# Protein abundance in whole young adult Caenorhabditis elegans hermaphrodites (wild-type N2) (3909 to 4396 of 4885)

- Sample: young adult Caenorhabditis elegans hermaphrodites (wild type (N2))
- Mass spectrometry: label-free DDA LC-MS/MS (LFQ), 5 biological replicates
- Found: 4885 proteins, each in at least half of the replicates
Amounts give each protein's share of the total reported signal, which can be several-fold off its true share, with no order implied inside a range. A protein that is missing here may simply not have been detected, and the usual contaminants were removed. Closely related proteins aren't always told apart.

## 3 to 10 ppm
5'-AMP-activated protein kinase catalytic subunit alpha-1 (aak-1); Phosphoinositide 3-kinase adapter subunit (Phosphoinositide kinase AdAPter subunit) (aap-1); Protein abhd-3.2 (abhd-3.2); ABC Transporter family (abt-2); Anion transporter ABTS-2 (Anion/Bicarbonate TranSporter family) (abts-2); PlsC domain-containing protein (acl-11); Tafazzin family protein (acl-3); AMP-binding domain-containing protein (acs-3); Adducin-related protein 2 (add-2); WD_REPEATS_REGION domain-containing protein (adpr-1); Aurora/IPL1-related protein kinase 2 (air-2); Dolichyl pyrophosphate Glc1Man9GlcNAc2 alpha-1,3-glucosyltransferase (algn-8); Anillin-like protein 1 (ani-1); Nicastrin (aph-2); AP complex subunit sigma (aps-1); Aquaporin (aqp-11); E3 ubiquitin-protein ligase ari-1.1 (ari-1.1); Arrestin domain-containing protein 17 (arrd-17); Arrestin_C domain-containing protein (arrd-22); RNA-binding protein asd-2 (asd-2); Glutamine amidotransferase type-2 domain-containing protein (asns-1); Peptidase A1 domain-containing protein (asp-8); Autophagic-related protein 16.1 (atg-16.1); Autophagy-related protein 5 (atg-5); YtxH domain-containing protein (B0205.12); NADH dehydrogenase [ubiquinone] 1 alpha subcomplex subunit 1 (B0205.13).
Uncharacterized protein B0310.1 (B0310.1); CPG4 domain-containing protein (B0365.9); F-box domain-containing protein (B0393.3); Probable protein phosphatase methylesterase 1 (B0464.9); Fe2OG dioxygenase domain-containing protein (B0564.2); Neurexin-related protein bam-2 (bam-2); Biogenesis of lysosome-related organelles complex 1 subunit 1 (blos-1); Biogenesis of lysosome-related organelles complex 1 subunit 2 (blos-2); Peptidase M12A domain-containing protein (C01F1.5); ANK_REP_REGION domain-containing protein (C01F1.6); Flavin-containing monooxygenase (EC 1.-.-.-) (C01H6.4); Tyrosine-protein phosphatase (C02B10.6); GILT-like protein C02D5.2 (C02D5.2); Transmembrane protein 104 homolog (C03A3.2); RAP domain-containing protein (C04E6.11); Piwi domain-containing protein (C04F12.1); U2 snRNP-associated SURP motif-containing protein (C07H6.4); Uncharacterized protein (C08F8.3); Uncharacterized protein (C08F8.9); GtrA-like protein domain-containing protein (C09G9.1); HABP4_PAI-RBP1 domain-containing protein (C10G8.8); Cytochrome b561 domain-containing protein (C13B4.1); Uncharacterized mitochondrial carrier C16C10.1 (C16C10.1); Probable U3 small nucleolar RNA-associated protein 11 (C16C10.2); DUF19 domain-containing protein (C17B7.12); Mab-21 domain-containing protein (C17H12.2).
DUF4309 domain-containing protein (C18A11.3); RING-type domain-containing protein (C18B12.4); Translocation protein SEC62 (C18E9.2); Probable tRNA (uracil-O(2)-)-methyltransferase (C23G10.7); PCI domain-containing protein 2 homolog (C27F2.10); JmjC domain-containing protein (C27F2.9); RING-type domain-containing protein (C28G1.6); CUB_2 domain-containing protein (C29F3.7); Uncharacterized protein C29G2.6 (C29G2.6); BPTI/Kunitz inhibitor domain-containing protein (C34F6.1); Uncharacterized protein (C36B1.11); UPF0376 protein C36C5.12 (C36C5.12); Uncharacterized transporter slc-17.2 (C38C10.2); Lipase_3 domain-containing protein (C39B5.14); Glutamyl-tRNA(Gln) amidotransferase subunit B, mitochondrial (Glu-AdT subunit B) (EC 6.3.5.-) (C39B5.6); Uncharacterized protein C44B7.5 (C44B7.5); gamma-glutamylcyclotransferase (C44B7.7); ShKT domain-containing protein (C49G7.3); DUF1794 domain-containing protein (C55A6.12); Programmed cell death protein 10 homolog (ccm-3); CYCLIN domain-containing protein (ccnk-1); CD2AP homolog (cdap-2); Cation Diffusion Facilitator family (cdf-2); Cyclin-dependent kinase 7 (cdk-7); C.Elegans Chromodomain protein (cec-10); Chromo domain-containing protein cec-3 (cec-3).
Cell death abnormality protein 2 (ced-2); CED-5 (ced-5); Cell death protein 6 (ced-6); DUF19 domain-containing protein (CELE_D1086.8); GRAM domain-containing protein (CELE_D2013.6); DeHydrogenases, Short chain (CELE_DC2.5); CID domain-containing protein (CELE_F11E6.7); PA14 domain-containing protein (CELE_F13B6.3); Lipase_GDSL domain-containing protein (CELE_F13H8.11); Transmembrane protein (CELE_F17H10.2); Abnormal cell migration protein 18-like fibronectin type I domain-containing protein (CELE_F25E2.2); Copper transport protein (CELE_F27C1.2); Transmembrane protein 242 (CELE_F28D9.4); PIH1 domain-containing protein (CELE_F32D8.4); Pept_C1 domain-containing protein (CELE_F32H5.1); CUB_2 domain-containing protein (CELE_F35E12.10); Fatty-acid and retinol-binding protein 1 (CELE_F40F8.4); SAM_MT_TRM5_TYW2 domain-containing protein (CELE_F40F9.10); FMN hydroxy acid dehydrogenase domain-containing protein (CELE_F41E6.5); Rab5-interacting protein (CELE_F44E7.9); LisH domain-containing protein (CELE_F46B6.5); Tyrosine-protein phosphatase (CELE_F47B3.1); ShKT domain-containing protein (CELE_F48G7.5); Carotenoid oxygenase (CELE_F49E10.2); BACK domain-containing protein (CELE_F49E8.7); Probable ATP-dependent RNA helicase spindle-E (CELE_F52B5.3).
BAI1-associated protein 3 (CELE_F54G2.1); Telomere_reg-2 domain-containing protein (CELE_F55A12.5); CUB_2 domain-containing protein (CELE_F55G11.2); Sulfhydryl oxidase (EC 1.8.3.2) (CELE_F56C11.3); NUC153 domain-containing protein (CELE_F58B3.4); Bromo domain-containing protein (CELE_F59E12.1); TFIIS central domain-containing protein (CELE_F59E12.9); CCDC92/74 N-terminal domain-containing protein (CELE_K01A2.10); FCH domain-containing protein (CELE_K02C4.5); Large ribosomal subunit protein mL64 (CELE_K07A1.10); PKS_ER domain-containing protein (CELE_M106.3); Calponin homology domain-containing protein (CELE_M116.5); aralkylamine N-acetyltransferase (CELE_M7.8); WSN domain-containing protein (CELE_M70.3); Pepsin inhibitor-3-like repeated domain-containing protein (CELE_R01E6.2); Ground-like domain-containing protein (CELE_R02D5.3); Glyco_hydro_63 domain-containing protein (CELE_R03E9.2); DeHydrogenases, Short chain (CELE_R05D8.9); Non-lysosomal glucosylceramidase (NLGase) (EC 3.2.1.45) (CELE_R08F11.1); Methyltranfer_dom domain-containing protein (CELE_R08F11.4); Flavokinase domain-containing protein (CELE_R10H10.6); DUF19 domain-containing protein (CELE_R11D1.3); DUF5683 domain-containing protein (CELE_R144.11); Polyketide_cyc domain-containing protein (CELE_R144.13); FIP (Fungus-Induced Protein) Related (CELE_R74.2); Acetyltransf_18 domain-containing protein (CELE_T03G6.1).
Rad60-SLD domain-containing protein (CELE_T04A8.8); P53 and DNA damage-regulated protein 1 (CELE_T07D4.5); RRM domain-containing protein (CELE_T07F10.3); Endo/exonuclease/phosphatase domain-containing protein (CELE_T08B6.4); Transmembrane protein 53 (CELE_T10B11.6); Abnormal cell migration protein 18-like fibronectin type I domain-containing protein (CELE_T10G3.3); Secreted protein (CELE_T11B7.5); Hcy-binding domain-containing protein (CELE_T13G4.4); SpoU_methylase domain-containing protein (CELE_T14B4.1); Calponin-homology (CH) domain-containing protein (CELE_T15B12.1); SCP2_2 domain-containing protein (CELE_T19E7.6); RING-type domain-containing protein (CELE_T20F5.6); RING-type domain-containing protein (CELE_T20F5.7); Mago-bind domain-containing protein (CELE_T20G5.9); Apple domain-containing protein (CELE_T21B6.3); rRNA biogenesis protein RRP36 (CELE_T22H9.1); Transcription termination factor 2 (CELE_T23H2.3); Phorbol-ester/DAG-type domain-containing protein (CELE_T27A3.7); F-box domain-containing protein (CELE_T28B4.1); EGF-like domain-containing protein (CELE_T28F3.8); Thioredoxin domain-containing protein (CELE_W01B11.6); Protein YIPF (CELE_W02D9.2); MliC domain-containing protein (CELE_Y102A11A.5); Piwi domain-containing protein (CELE_Y104H12D.2); BolA-like protein 3 (CELE_Y105E8A.11); C2H2-type domain-containing protein (CELE_Y105E8A.21).
Beta-glucuronidase (CELE_Y105E8B.9); LUC7 related splicing factor homolog (CELE_Y119D3B.12); ECSIT_Cterm domain-containing protein (CELE_Y17G9B.5); ShKT domain-containing protein (CELE_Y18H1A.9); Apple domain-containing protein (CELE_Y37A1B.7); Complex I assembly factor TIMMDC1, mitochondrial (CELE_Y38F2AR.3); Fe-S_biosyn domain-containing protein (CELE_Y39B6A.3); Uncharacterized protein (CELE_Y39E4B.10); WD_REPEATS_REGION domain-containing protein (CELE_Y39G10AR.9); ShKT domain-containing protein (CELE_Y39G8B.9); WD_REPEATS_REGION domain-containing protein (CELE_Y39H10A.6); DUF3105 domain-containing protein (CELE_Y41C4A.8); Antitoxin (CELE_Y44A6D.2); FBA_2 domain-containing protein (CELE_Y45G5AM.3); R3H-assoc domain-containing protein (CELE_Y46G5A.18); NTP_transferase domain-containing protein (CELE_Y47D9A.1); DNA-directed RNA polymerase III subunit (CELE_Y47G6A.9); Ipi1_N domain-containing protein (CELE_Y48A6C.4); N2227 domain-containing protein (CELE_Y48E1C.2); Secreted protein (CELE_Y48G10A.6); BTB domain-containing protein (CELE_Y48G1A.1); OTU domain-containing protein (CELE_Y48G1C.8); Fcf2 domain-containing protein (CELE_Y49F6B.2); PB1 domain-containing protein (CELE_Y50D4B.1); Tudor domain-containing protein (CELE_Y50D4C.3); Thioredoxin domain-containing protein (CELE_Y52E8A.3).
HEPN_LA2681 domain-containing protein (CELE_Y53F4B.21); RING-type domain-containing protein (CELE_Y54E10BR.3); PKD_channel domain-containing protein (CELE_Y54G11A.1); MINDY_DUB domain-containing protein (CELE_Y55F3AM.9); SRR1 domain-containing protein (CELE_Y55F3BL.4); Phosphoserine phosphatase (CELE_Y62E10A.13); Mediator complex subunit 9 (CELE_Y62E10A.23); MIT_C domain-containing protein (CELE_Y66D12A.10); ArgoN domain-containing protein (CELE_Y66D12A.19); GDNF/GAS1 domain-containing protein (CELE_Y69A2AR.31); ATP-dependent DNA helicase (CELE_Y69H2.7); Lipoprotein (CELE_Y71H2B.4); Mucin-5AC (CELE_Y73E7A.8); Sep15_SelM domain-containing protein (CELE_Y76B12C.3); SET domain-containing protein (CELE_Y77E11A.7); E3 ubiquitin-protein ligase (CELE_Y92H12A.2); BSD domain-containing protein (CELE_Y97E10AR.6); VASt domain-containing protein (CELE_ZC328.3); BTB domain-containing protein (CELE_ZK418.2); phytanoyl-CoA dioxygenase (CELE_ZK550.5); Secreted protein (CELE_ZK662.6); Transmembrane protein (CELE_ZK688.11); COesterase domain-containing protein (cest-16); C-term of Hsp70-iNteracting protein (CHIP family) (Hsp70-interacting protein) (chn-1); Choline kinase B2 (ckb-2); C-type LECtin (clec-10).
C-type lectin domain-containing protein 160 (clec-160); C-type lectin domain-containing protein (clec-258); C-type lectin domain-containing protein (clec-47); C-type lectin domain-containing protein (clec-80); Calpain clp-4 (clp-4); Metal transporter cnnm-3 (cnnm-3); Cytochrome Oxidase Assembly subunits (coa-6); Col_cuticle_N domain-containing protein (col-103); Col_cuticle_N domain-containing protein (col-119); Col_cuticle_N domain-containing protein (col-129); Col_cuticle_N domain-containing protein (col-140); Col_cuticle_N domain-containing protein (col-166); Col_cuticle_N domain-containing protein (col-181); Col_cuticle_N domain-containing protein (col-184); Cuticle collagen 19 (col-19); Cytochrome OXidase assembly protein (cox-15); Putative complexin-1 (cpx-1); Carm_PH domain-containing protein (crml-1); Cell death-related nuclease 6 (crn-6); Cell-death-related nuclease 7 (crn-7); Chromosome segregation and cytokinesis defective protein 1 (csc-1); Tyrosine-protein kinase csk-1 (csk-1); Cytochrome c oxidase subunit 1 (ctc-1); Alpha-catulin (ctn-1); CU (Copper) ATPase (cua-1); Cubilin homolog (cubn-1).
Probable cytochrome c 2.2 (cyc-2.2); Cyclin L homolog cyl-1 (cyl-1); CYclophyliN (cyn-17); CYtochrome P450 family (cyp-33c8); CYtochrome P450 family (cyp-33c9); CYtochrome P450 family (cyp-33e1); Cell surface receptor daf-4 (daf-4); AA_TRNA_LIGASE_II domain-containing protein (dars-2); Transcription factor dcp-66 (dcp-66); D-aspartate oxidase 1 (ddo-1); J domain-containing protein (dnj-15); J domain-containing protein (dnj-22); Auxilin (J domain-containing protein) (dnj-25); CUB_2 domain-containing protein (dod-24); Dipeptidyl peptidase family member 2 (dpf-2); Dipeptidyl peptidase family member 6 (dpf-6); 2-(3-amino-3-carboxypropyl)histidine synthase subunit 1 (dph-1); Cuticle collagen dpy-13 (dpy-13); Dicer Related Helicase (drh-1); CBFD_NFYB_HMF domain-containing protein (dro-1); Homeobox protein dve-1 (dve-1); Enoyl-CoA Hydratase (ech-8); Protein EFR3 homolog (efr-3); Eukaryotic Initiation Factor (eif-2d); ENhancer of Uncoordination (enu-3.2); Protein AAR2 homolog (F10B5.2).
IWS1-like protein (F13B12.1); CDK5RAP1-like protein (F25B5.5); Desumoylating isopeptidase 1 homolog (F36D4.5); Uncharacterized protein F42A8.1 (F42A8.1); Lipid droplet-regulating VLDL assembly factor AUP1 homolog (F44B9.5); Uncharacterized protein F44E2.8 (F44E2.8); FBN-1A.1 (FiBrilliN homolog) (fbn-1); F-box domain-containing protein (fbxa-65); Sex-determining protein fem-1 (fem-1); Forkhead transcription factor fkh-9 (fkh-9); Protein FRG1 homolog (frg-1); Frataxin, mitochondrial (frh-1); Ferritin (EC 1.16.3.1) (ftn-1); K Homology domain-containing protein (fubl-3); GRIP domain-containing protein (gcc-1); Eukaryotic translation initiation factor 2-alpha kinase gcn-2 (gcn-2); Glycine cleavage system H protein (gcsh-1); E3 SUMO-protein ligase gei-17 (gei-17); GEX Interacting protein (gei-4); Glutamine-Fructose 6-phosphate AminoTransferase homolog (gfat-2); Gamma-tubulin interacting protein 2 (gip-2); G-patch domain and KOW motifs-containing protein homolog 1 (gkow-1); GLOBIN domain-containing protein (Globin) (glb-25); Gut granule LOss (Rab GTPase GLO-1) (glo-1); Putative polypeptide N-acetylgalactosaminyltransferase 11 (gly-11); G patch domain-containing protein 1 homolog (gpch-1).
G-protein regulator 1 (gpr-1/gpr-2); Ground-like domain-containing protein (grl-21); Glutathione S-transferase 3 (gst-3); Glutathione S-Transferase (gst-43); Transcription initiation factor IIE subunit beta (gtf-2e2); General Transcription Factor homolog (gtf-2h1); HoloCentric chromosome binding Protein (hcp-1); Condensin-2 complex subunit hcp-6 (hcp-6); Heterodimeric GTPase Activating Protein subunit (hgap-2); Histone H1.3 (hil-3); Helix-loop-helix protein 30 (hlh-30); FACT complex subunit ssrp1-B (hmg-3); HOG only (Hedgehog Hog domain alone) (hog-1); Heterogeneous nuclear RibonucleoProtein (HnRNP) A homolog (hrpa-2); HORMA domain-containing protein (htp-1); Dilute domain-containing protein (hum-2); Peptidase_S24 domain-containing protein (immp-1); INTegrator complex Subunit homolog (ints-13); Innexin-3 (inx-3); Transcription factor jun-1 (jun-1); Outer kinetochore KNL1 complex subunit knl-1 (knl-1); Ion_trans domain-containing protein (kvs-5); Beta-lactamase domain-containing protein (lact-3); Beta-lactamase domain-containing protein (lact-5); ShKT domain-containing protein (lgc-22); LGL-1 (LLGL domain-containing protein) (Lgl-1 protein) (lgl-1).
DNA ligase IV (lig-4); C2H2-type domain-containing protein (lin-38); Protein lin-61 (lin-61); Serine/threonine kinase NLK (lit-1); Late endosomal/lysosomal adaptor, Mapk (MAPK) and mToR (MTOR) activator homolog (lmtr-3); Cuticle collagen lon-3 (lon-3); LiPid Depleted (lpd-2); LiPocalin-Related protein (lpr-6); ELRR (Extracellular Leucine-Rich Repeat) ONly (lron-2); Low-density lipoprotein RecePtor related (lrp-2); U6 snRNA-associated Sm-like protein LSm5 (lsm-5); Zinc finger protein lsy-2 (lsy-2); Lysozyme-like protein 5 (lys-5); Male abnormal protein mab-31 (mab-31); MADF domain transcription factor (madf-3); MAEA (MAcrophage Erythroblast Attacher protein) homolog (maea-1); Microtubule-Associated Protein Homolog (maph-1.2); Cell division cycle protein 23 homolog (mat-3); Maternal uncoordinated protein 2 (mau-2); Dual specificity tyrosine-phosphorylation-regulated kinase mbk-2 (mbk-2); Modifier of cell death (mcd-1); Uncharacterized protein mdmh-35 (mdmh-35); Dual specificity mitogen-activated protein kinase kinase mek-1 (mek-1); Protein memo-1 homolog (memo-1); Histone-lysine N-methyltransferase met-2 (met-2); MEthylTransferase Like (metl-18).
Methyltransferase-like protein (EC 2.1.1.-) (metl-6); Calcium uptake protein 1 homolog, mitochondrial (micu-1); MAP kinase kinase mkk-4 (mkk-4); MaLonyl CoA Decarboxylase (mlcd-1); Molting protein mlt-10 (mlt-10); MMS19_N domain-containing protein (mms-19); Protein moa-2 (moa-2); MOB-like protein phocein (mob-4); Molybdopterin molybdenumtransferase (EC 2.10.1.1) (moc-1); MoCF_biosynth domain-containing protein (moc-2); Mannose-P-dolichol utilization defect 1 protein homolog (mpdu-1); Mitochondrial Ribosomal Protein, Small (mrps-11); MoRTal germline (mrt-1); Protein kinase domain-containing protein (mtk-1); MUTator (mut-14); DUF1681 domain-containing protein (ncap-1); Complex1_49kDa domain-containing protein (nduf-2.2); NADH-ubiquinone oxidoreductase chain 5 (nduo-5); Serine/threonine-protein kinase nekl-3 (nekl-3); Nuclear hormone receptor family member nhr-49 (nhr-49); Nuclear Hormone Receptor family (nhr-70); Probable Na(+)/H(+) antiporter nhx-9 (nhx-9/nhx-3); Na-K-Cl Cotransporter homolog (nkcc-1); Myosin motor domain-containing protein (nmy-3); G domain-containing protein (noa-1); Polynucleotide 5'-hydroxyl-kinase nol-9 (nol-9).
Nucleoporin NUP35 (npp-19); Nicotinic receptor-associated protein 1 (nra-1); Nuclear exosome regulator NRDE2 (nrde-2); Nucleotide Sugar TransPorter family (nstp-5); NOT-Like (Yeast CCR4/NOT complex component) (ntl-11); NOT-Like (Yeast CCR4/NOT complex component) (ntl-9); ORC (Origin Recognition Complex) subunit (orc-3); OTU domain-containing protein (otub-3); PolyA-specific ribonuclease subunit panl-2 (panl-2); Poly(A) polymerase (EC 2.7.7.19) (pap-1); Poly [ADP-ribose] polymerase 1 (parp-1); Poly [ADP-ribose] polymerase 2 (parp-2); AA_TRNA_LIGASE_II domain-containing protein (pars-2); Polyadenylation and cleavage factor homolog 11 (pcf-11); Glutathione gamma-glutamylcysteinyltransferase (pcs-1); CTP_transf_like domain-containing protein (pcyt-2.2); MYND-type domain-containing protein (pdcd-2); ER membrane protein complex subunit 4 (perm-3); PERMeable eggshell (perm-4); p-GlycoProtein related (pgp-10); Putative GPI-anchor transamidase (pigk-1); PhosphatidylInositol Glycan anchor biosynthesis class T (pigt-1); PhosphatidylInositol Glycan anchor biosynthesis class T (pigu-1); Amidophosphoribosyltransferase (ATase) (EC 2.4.2.14) (Glutamine phosphoribosylpyrophosphate amidotransferase) (ppat-1); Serine/threonine-protein phosphatase 4 regulatory subunit 1 (ppfr-1); DNA primase small subunit (pri-1).
DNA primase large subunit (pri-2); PRoMiNin (5-transmembrane domain glycoprotein) homolog (prmn-1); PeRoXisome assembly factor (prx-11); Peroxisome assembly protein 12 (prx-12); Pex14_N domain-containing protein (prx-14); TPR_REGION domain-containing protein (prx-5); Probable 26S proteasome non-ATPase regulatory subunit 9 (psmd-9); Q1W0R5; Uncharacterized sugar kinase R08D7.7 (R08D7.7); ATP-dependent (S)-NAD(P)H-hydrate dehydratase (R107.2); Uncharacterized protein R144.12 (R144.12); FYVE-type domain-containing protein (rabn-5); RNA Binding Motif protein homolog (rbm-5); Retinoblastoma Binding Protein Like (rbpl-1); Retrotransposon-like protein 1 (retr-1); RFC (DNA replication factor) family (rfc-3); NEDD8-activating enzyme E1 catalytic subunit (rfl-1); Rho-GAP domain-containing protein (rga-1); Chaperone ric-8 (ric-8); Regulation of longevity by E3 ubiquitin-protein ligase (rle-1); RRM domain-containing protein (rnp-8); Putative RNA polymerase II subunit B1 CTD phosphatase rpap-2 (rpap-2); Probable DNA-directed RNA polymerases I, II, and III subunit RPABC3 (rpb-8); DNA-directed RNA polymerase II subunit rpb-9 (rpb-9); Probable 26S proteasome regulatory subunit rpn-6.2 (rpn-6.2); DNA-directed RNA polymerase (EC 2.7.7.6) (rpom-1).
Ribosomal RNA-processing protein 8 (rrp-8); Regulator of SYnapse formation (rsy-1); Probable S-adenosylmethionine synthase 5 (sams-5); Spindle assembly abnormal protein 7 (sas-7); SCAVenger receptor (CD36 family) related (scav-4); MYND-type domain-containing protein (set-10); SHC-transforming protein homolog 1 (shc-1); Tyrosine-protein kinase sid-3 (sid-3); Skp1 domain-containing protein (skr-18); Small Nuclear RNA (snRNA) Associated protein (sna-1); Soluble NSF attachment protein 29 (snap-29); SNAPIN protein homolog (snpn-1); Superoxide dismutase [Mn] 2, mitochondrial (sod-3); Sop-2-related protein 3 (sor-3); Saposin B-type domain-containing protein (spp-3); SaPosin-like Protein family (spp-8); Spermathecal Physiology Variant (spv-1); Pyr_redox_2 domain-containing protein (sqrd-1); Col_cuticle_N domain-containing protein (sqt-2); NAD(P)-bd_dom domain-containing protein (sqv-1); Sperm-specific class P protein 16 (ssp-16); RNA polymerase II subunit A C-terminal domain phosphatase ssup-72 (ssup-72); Disintegrin and metalloproteinase domain-containing protein 10 homolog (sup-17); SUppressor of activated let-60 Ras (sur-7); Zinc finger CCCH domain-containing protein 14 (sut-2); Sugar transporter SWEET (swt-7).
Synaptonemal complex protein 3 (syp-3); Putative syntaxin-2 (syx-2); Probable tRNA pseudouridine synthase tag-124 (tag-124); Putative protein tag-250 (tag-250); Major sperm protein (tag-267); Uncharacterized protein (tag-322); Putative protein tag-76 (tag-76); TASPase homolog (tasp-1); Tyrosine aminotransferase (tatn-1); Tubulin alpha-8 chain (tba-8); Tyramine beta-hydroxylase (tbh-1); Transcription Factor ThreeC subunit (GTF3C homolog) (tftc-3); Transcription Factor ThreeC subunit (GTF3C homolog) (tftc-5); RNA polymerase I-specific transcription initiation factor tif-1A (tif-1A); Translocase, Inner Mitochondrial Membrane (timm-17b.2); TRansport Protein Particle (trpp-12); Tetratricopeptide repeat protein 36 (ttc-36); TransThyretin-Related family domain (ttr-25); TransThyretin-Related family domain (ttr-32); TransThyretin-Related family domain (ttr-34); TransThyretin-Related family domain (ttr-36); Transthyretin-like protein 5 (ttr-5); Ubiquitin-conjugating enzyme E2 1 (ubc-1); UBIQUITIN_CONJUGAT_2 domain-containing protein (ubc-14); Ubiquitin-conjugating enzyme E2 25 (ubc-25); Ubiquitin carboxyl-terminal hydrolase (EC 3.4.19.12) (ubh-3).
UDP-GlucuronosylTransferase (ugt-31); UDP-GlucuronosylTransferase (ugt-33); UDP-GlucuronosylTransferase (ugt-63); AP-1 complex subunit mu-1-I (unc-101); Synaptojanin (unc-26); Serine/threonine-protein kinase unc-51 (unc-51); Zinc finger protein unc-98 (unc-98); VAC (Yeast VACuole morphology)-Like (vacl-14); V-type proton ATPase subunit e (vha-17); Vitellogenin-1 (vit-1); Vitellogenin-4 (vit-4); Vacuolar protein sorting-associated protein 26 (vps-26); Vacuolar protein sorting-associated protein 52 homolog (vps-52); Ribosome biogenesis protein NOP53 (Y39B6A.33); Protein SHQ1 homolog (Y48A5A.1); DOMON domain-containing protein Y73F4A.2 (Y73F4A.2); Tyrosine--tRNA ligase (EC 6.1.1.1) (Tyrosyl-tRNA synthetase) (yars-2); HIT-type domain-containing protein (zhit-3); Zwei Ig domain protein zig-7 (zig-7); Serine/threonine-protein kinase zyg-8 (zyg-8).